# Mus musculus Slc38a5 (Sodium-coupled neutral amino acid transporter 5)

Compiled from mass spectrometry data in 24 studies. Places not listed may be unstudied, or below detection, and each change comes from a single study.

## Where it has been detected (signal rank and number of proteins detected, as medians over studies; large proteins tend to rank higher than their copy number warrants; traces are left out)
* pancreas; #1500 of 7000 (3 studies, 820 to 1700)
* cerebral microvessels; #980 of 2300 (1 study)
* MIN6 cells; #2000 of 8300 (1 study)
* sperm; #1700 of 4200 (1 study)
* oocytes; #1700 of 3600 (2 studies, 1500 to 1900)
* reticulocytes; #1700 of 2700 (1 study)
* femur; #2700 of 6200 (1 study)
* forearm bone; #2800 of 6400 (1 study)
* spleen; #3200 of 7500 (3 studies, 2400 to 3600)
* pelvis; #2900 of 6100 (1 study)
* brain endothelial cells; #2900 of 5500 (3 studies, 1800 to 3600)
* full-grown oocytes; #2300 of 3400 (1 study)
* bone marrow; #3900 of 7600 (2 studies, 3700 to 4100)
* ovary; #5000 of 7900 (1 study)

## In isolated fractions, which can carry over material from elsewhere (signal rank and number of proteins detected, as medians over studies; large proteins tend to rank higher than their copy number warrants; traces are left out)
* MIN6 cells, extracellular vesicles; #85 of 1100 (1 study)

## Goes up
* Lin-negative leukemia stem cells sorted from spleens of leukemic mice; Slc6a6 (TauT) knockout vs wild type: 2.6× (n=5)
* mouse MIN6 pancreatic beta-cells; Tmed6 knockdown vs control: 1.6× (n=4)
* oocytes isolated from mouse ovaries; postnatal day 15 vs day 10: quantified only in P15 (n=6)

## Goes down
* tibial bone marrow of adult male C57BL/6JCrl mice; adenine-induced chronic kidney disease vs control diet, both vehicle-treated: 1.9× (n=5)
* oocyte-like cells (mini-oocytes) induced in culture from mouse embryonic stem cells vs fully grown oocytes collected from ovaries of mice; 4F mini-oocytes (day 21) vs in vivo fully grown oocytes: quantified only in In vivo oocytes (n=3)
* oocyte-like cells (mini-oocytes) induced in culture from mouse embryonic stem cells vs fully grown oocytes collected from ovaries of mice; 8F mini-oocytes (day 21) vs in vivo fully grown oocytes: quantified only in In vivo oocytes (n=3)
* spleen of C57BL/6J mice; 4 weeks vs 1 week of age: 1.9× (n=10)

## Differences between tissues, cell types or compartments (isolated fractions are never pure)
* Mus musculus; brain capillary fraction vs whole brain lysate: 21× higher (n=4)